## Daphnia magna APZ42_011609 (Coatomer subunit delta)

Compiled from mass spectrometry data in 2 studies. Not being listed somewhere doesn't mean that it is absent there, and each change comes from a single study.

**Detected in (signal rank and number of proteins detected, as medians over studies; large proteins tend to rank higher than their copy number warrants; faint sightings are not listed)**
- gut  no. 680 of 5000 (1 study)
- whole body  no. 860 of 4400 (1 study)
- whole organism  no. 800 of 2300 (1 study)